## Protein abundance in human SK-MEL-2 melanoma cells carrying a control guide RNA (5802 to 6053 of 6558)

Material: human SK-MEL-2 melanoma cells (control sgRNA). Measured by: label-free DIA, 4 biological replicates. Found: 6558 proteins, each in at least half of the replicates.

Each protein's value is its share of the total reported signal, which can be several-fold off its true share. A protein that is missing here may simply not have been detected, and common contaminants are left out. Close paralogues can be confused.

- ARRB2 [P32121]	5.7 ppm
- POGK [Q9P215]	5.7 ppm
- MOB3A [Q96BX8]	5.7 ppm
- ZDHHC6 [Q9H6R6]	5.7 ppm
- CPT1A [P50416]	5.7 ppm
- TMEM51 [Q9NW97]	5.7 ppm
- RGL2 [O15211]	5.7 ppm
- ZNF318 [Q5VUA4]	5.7 ppm
- TAB3 [Q8N5C8]	5.7 ppm
- CNRIP1 [Q96F85]	5.7 ppm
- NSL1 [Q96IY1]	5.7 ppm
- ASAP2 [O43150]	5.6 ppm
- PCDHGB4/PCDHGC5/PCDHGC4 [Q9UN71]	5.6 ppm
- LIN37 [Q96GY3]	5.6 ppm
- APOE [P02649]	5.6 ppm, seen in 3 of 4
- TBC1D20 [Q96BZ9]	5.6 ppm
- SELENOK [Q9Y6D0]	5.6 ppm
- CYP2U1 [Q7Z449]	5.6 ppm
- PGAP6 [Q9HCN3]	5.5 ppm, seen in 3 of 4
- PTS [Q03393]	5.5 ppm
- STING1 [Q86WV6]	5.5 ppm
- SYNJ2 [O15056]	5.5 ppm
- PCNX3 [Q9H6A9]	5.5 ppm
- WDR24 [Q96S15]	5.5 ppm
- TDRKH [Q9Y2W6]	5.5 ppm
- DALRD3 [Q5D0E6]	5.5 ppm
- MBTD1 [Q05BQ5]	5.5 ppm
- GORAB [Q5T7V8]	5.5 ppm
- TUBA1B/TUBA4A [P68363]	5.5 ppm, seen in 3 of 4
- CNOT6L [Q96LI5]	5.5 ppm
- PEX6 [Q13608]	5.5 ppm
- TAB2 [Q9NYJ8]	5.5 ppm
- MIS12 [Q9H081]	5.5 ppm
- EPHB2 [P29323]	5.5 ppm
- MTF1 [Q14872]	5.5 ppm
- KLHL11 [Q9NVR0]	5.5 ppm
- SLC30A6 [Q6NXT4]	5.4 ppm
- HMGCR [P04035]	5.4 ppm
- JMY [Q8N9B5]	5.4 ppm
- YAE1 [Q9NRH1]	5.4 ppm
- DNTTIP1 [Q9H147]	5.4 ppm
- PCCA [P05165]	5.4 ppm
- JAK1 [P23458]	5.4 ppm
- COX11 [Q9Y6N1]	5.4 ppm
- CCNL2 [Q96S94]	5.4 ppm
- ZC3H8 [Q8N5P1]	5.4 ppm
- CLIP2 [Q9UDT6]	5.4 ppm
- SSH3 [Q8TE77]	5.4 ppm
- PTPN14 [Q15678]	5.3 ppm
- SLC38A5 [Q8WUX1]	5.3 ppm, seen in 2 of 4
- TMEM9B [Q9NQ34]	5.3 ppm
- ZNF697 [Q5TEC3]	5.3 ppm
- FSAF1 [Q8NDD1]	5.3 ppm
- SUOX [P51687]	5.3 ppm
- USP1 [O94782]	5.3 ppm, seen in 3 of 4
- WDR59 [Q6PJI9]	5.3 ppm
- ERCC6 [Q03468]	5.3 ppm
- SLC25A36 [Q96CQ1]	5.3 ppm
- SETDB2 [Q96T68]	5.3 ppm, seen in 2 of 4
- SPICE1 [Q8N0Z3]	5.3 ppm
- ABTB2 [Q8N961]	5.3 ppm
- VRK3 [Q8IV63]	5.3 ppm
- TMEM161A [Q9NX61]	5.3 ppm
- RGS1 [Q08116]	5.3 ppm
- TNRC6A [Q8NDV7]	5.2 ppm
- PMP2 [P02689]	5.2 ppm
- SLC41A3 [Q96GZ6]	5.2 ppm
- PHKG2 [P15735]	5.2 ppm
- STK35 [Q8TDR2]	5.2 ppm
- CACTIN [Q8WUQ7]	5.2 ppm
- MAGI1 [Q96QZ7]	5.2 ppm
- APC [P25054]	5.2 ppm
- PRDM2 [Q13029]	5.2 ppm
- NF2 [P35240]	5.2 ppm
- NPRL3 [Q12980]	5.1 ppm
- PEDS1 [A5PLL7]	5.1 ppm
- RASA2 [Q15283]	5.1 ppm
- TRAF7 [Q6Q0C0]	5.1 ppm
- SH2B3 [Q9UQQ2]	5.1 ppm
- CHD6 [Q8TD26]	5.1 ppm
- MYCBP2 [O75592]	5.1 ppm
- SLC6A15 [Q9H2J7]	5.1 ppm
- ING1 [Q9UK53]	5.1 ppm
- ARHGAP21 [Q5T5U3]	5.1 ppm
- DHDDS [Q86SQ9]	5.1 ppm
- NARF [Q9UHQ1]	5.1 ppm
- PRR12 [Q9ULL5]	5.1 ppm
- DPY19L3 [Q6ZPD9]	5.1 ppm
- SMPDL3A [Q92484]	5.1 ppm, seen in 3 of 4
- PHF19 [Q5T6S3]	5 ppm
- RGPD1/RGPD2 [P0DJD0]	5 ppm
- GPR108 [Q9NPR9]	5 ppm
- AFAP1L1 [Q8TED9]	5 ppm
- AZGP1 [P25311]	5 ppm
- KMT2B [Q9UMN6]	5 ppm
- NCOA7 [Q8NI08]	5 ppm
- SLC19A3 [Q9BZV2]	5 ppm
- RAB3IP [Q96QF0]	5 ppm
- CRACR2A [Q9BSW2]	5 ppm
- TTC8 [Q8TAM2]	5 ppm, seen in 3 of 4
- ANKRD30BL [A7E2S9]	5 ppm
- DIAPH3 [Q9NSV4]	5 ppm
- CFAP410 [O43822]	5 ppm
- ARHGEF28 [Q8N1W1]	5 ppm
- SEC14L1 [Q92503]	5 ppm
- EVI5 [O60447]	5 ppm
- XRCC3 [O43542]	5 ppm
- MGMT [P16455]	5 ppm
- WRN [Q14191]	5 ppm
- ZC3HAV1L [Q96H79]	4.9 ppm
- TMEM39B [Q9GZU3]	4.9 ppm
- NFAT5 [O94916]	4.9 ppm
- TM7SF3 [Q9NS93]	4.9 ppm
- TIMM10B [Q9Y5J6]	4.9 ppm
- ITGA7 [Q13683]	4.9 ppm
- CD22 [P20273]	4.9 ppm
- DYNLT1 [P63172]	4.9 ppm
- CALCOCO1 [Q9P1Z2]	4.9 ppm
- GALT [P07902]	4.9 ppm
- NUFIP1 [Q9UHK0]	4.8 ppm
- ASPM [Q8IZT6]	4.8 ppm
- GRB10 [Q13322]	4.8 ppm
- FLVCR1 [Q9Y5Y0]	4.8 ppm
- CSNK1G1 [Q9HCP0]	4.8 ppm
- SGO2 [Q562F6]	4.8 ppm
- BIRC5 [O15392]	4.8 ppm
- ZBTB43 [O43298]	4.8 ppm
- TCP11L1 [Q9NUJ3]	4.8 ppm
- MTIF3 [Q9H2K0]	4.8 ppm, seen in 3 of 4
- COBLL1 [Q53SF7]	4.8 ppm
- PYROXD2 [Q8N2H3]	4.8 ppm
- ITFG2 [Q969R8]	4.8 ppm
- PHC1 [P78364]	4.7 ppm
- GTPBP2 [Q9BX10]	4.7 ppm
- ADIPOR1 [Q96A54]	4.7 ppm
- AAMDC [Q9H7C9]	4.7 ppm
- NANP [Q8TBE9]	4.7 ppm
- SETMAR [Q53H47]	4.7 ppm
- LTO1 [Q8WV07]	4.7 ppm
- NAV1 [Q8NEY1]	4.7 ppm
- SOX5 [P35711]	4.7 ppm
- NUP42 [O15504]	4.7 ppm
- ZMYM1 [Q5SVZ6]	4.7 ppm
- GPBP1L1 [Q9HC44]	4.6 ppm
- BTD [P43251]	4.6 ppm
- SAV1 [Q9H4B6]	4.6 ppm
- TADA2B [Q86TJ2]	4.6 ppm
- MTMR10 [Q9NXD2]	4.6 ppm
- FZD6 [O60353]	4.6 ppm
- ANKRD2 [Q9GZV1]	4.6 ppm
- AFG1L [Q8WV93]	4.6 ppm
- TTC39C [Q8N584]	4.6 ppm, seen in 3 of 4
- NCOA2 [Q15596]	4.6 ppm
- ZNF277 [Q9NRM2]	4.6 ppm
- KANSL2 [Q9H9L4]	4.6 ppm
- ARHGAP31 [Q2M1Z3]	4.6 ppm
- MAGED1 [Q9Y5V3]	4.6 ppm
- PDZD8 [Q8NEN9]	4.5 ppm
- UBXN8 [O00124]	4.5 ppm
- IFT20 [Q8IY31]	4.5 ppm
- GIGYF1 [O75420]	4.5 ppm
- TM2D2 [Q9BX73]	4.5 ppm, seen in 3 of 4
- SP2 [Q02086]	4.5 ppm
- ATRIP [Q8WXE1]	4.5 ppm
- HSPA7 [P48741]	4.5 ppm
- ERICH1 [Q86X53]	4.5 ppm
- SEMA4C [Q9C0C4]	4.5 ppm
- DDHD2 [O94830]	4.5 ppm
- CAVIN3 [Q969G5]	4.5 ppm
- SIX5 [Q8N196]	4.5 ppm
- HINT3 [Q9NQE9]	4.4 ppm
- AJUBA [Q96IF1]	4.4 ppm
- MAZ/VEZF1 [P56270]	4.4 ppm
- PRUNE1 [Q86TP1]	4.4 ppm
- PLCD3 [Q8N3E9]	4.4 ppm
- AKAP11 [Q9UKA4]	4.4 ppm
- DLC1 [Q96QB1]	4.4 ppm
- SLC25A29 [Q8N8R3]	4.4 ppm
- FAM50B [Q9Y247]	4.4 ppm
- GSTCD [Q8NEC7]	4.4 ppm
- PET100 [P0DJ07]	4.4 ppm
- MIGA1 [Q8NAN2]	4.4 ppm
- DGKZ [Q13574]	4.4 ppm
- FANCG [O15287]	4.4 ppm
- TAF1/TAF1L [P21675]	4.4 ppm
- RNF34 [Q969K3]	4.4 ppm
- KRIT1 [O00522]	4.4 ppm
- FAM234B [A2RU67]	4.4 ppm
- KIAA1191 [Q96A73]	4.4 ppm
- PWWP2A [Q96N64]	4.4 ppm
- ZBTB33 [Q86T24]	4.4 ppm
- SMPD1 [P17405]	4.4 ppm
- CCNY [Q8ND76]	4.4 ppm
- C15orf39 [Q6ZRI6]	4.3 ppm
- NADSYN1 [Q6IA69]	4.3 ppm
- CAP2 [P40123]	4.3 ppm
- ZNF654 [Q8IZM8]	4.3 ppm
- ZNF462 [Q96JM2]	4.3 ppm
- HERPUD1 [Q15011]	4.3 ppm
- GPN2 [Q9H9Y4]	4.3 ppm, seen in 3 of 4
- ITPKB [P27987]	4.3 ppm
- TOMM40L [Q969M1]	4.3 ppm
- AFAP1 [Q8N556]	4.3 ppm
- MGRN1 [O60291]	4.3 ppm
- ANKRD27 [Q96NW4]	4.2 ppm
- SPRY2 [O43597]	4.2 ppm
- NCALD [P61601]	4.2 ppm, seen in 2 of 4
- KCTD12 [Q96CX2]	4.2 ppm
- TPCN1 [Q9ULQ1]	4.2 ppm
- ASB1 [Q9Y576]	4.2 ppm
- CRPPA [A4D126]	4.2 ppm
- CBX2 [Q14781]	4.2 ppm
- DENND6A [Q8IWF6]	4.2 ppm
- BICRA [Q9NZM4]	4.2 ppm
- SLC39A7 [Q92504]	4.2 ppm
- CYREN [Q9BWK5]	4.2 ppm, seen in 2 of 4
- CHKA [P35790]	4.2 ppm
- USP53 [Q70EK8]	4.2 ppm
- RCN3 [Q96D15]	4.2 ppm
- SMIM20 [Q8N5G0]	4.2 ppm, seen in 2 of 4
- TAF3 [Q5VWG9]	4.2 ppm
- IBTK [Q9P2D0]	4.2 ppm, seen in 2 of 4
- RAD9A [Q99638]	4.2 ppm
- REL [Q04864]	4.2 ppm
- AZI2 [Q9H6S1]	4.2 ppm
- ZNHIT1 [O43257]	4.2 ppm
- PLCD1 [P51178]	4.2 ppm
- CRISPLD1 [Q9H336]	4.2 ppm
- FBXO6 [Q9NRD1]	4.2 ppm
- BNC2 [Q6ZN30]	4.1 ppm
- COA5 [Q86WW8]	4.1 ppm
- SGSH [P51688]	4.1 ppm
- INPP5A [Q14642]	4.1 ppm
- CYP2J2 [P51589]	4.1 ppm
- RAB17 [Q9H0T7]	4.1 ppm, seen in 3 of 4
- AP5S1 [Q9NUS5]	4.1 ppm
- DNAJB9 [Q9UBS3]	4.1 ppm
- HUS1 [O60921]	4.1 ppm
- ZNF581 [Q9P0T4]	4.1 ppm, seen in 3 of 4
- NISCH [Q9Y2I1]	4.1 ppm
- SHKBP1 [Q8TBC3]	4.1 ppm
- PHLDB3 [Q6NSJ2]	4.1 ppm
- TTC21B [Q7Z4L5]	4.1 ppm
- LYZ [P61626]	4.1 ppm
- PRUNE2 [Q8WUY3]	4.1 ppm
- WDR4 [P57081]	4.1 ppm
- CLOCK [O15516]	4 ppm
- SYNJ1 [O43426]	4 ppm
- FASTK [Q14296]	4 ppm
- NLGN4X/NLGN4Y [Q8N0W4]	4 ppm
- H2BC17 [P23527]	4 ppm
- ARID4B [Q4LE39]	4 ppm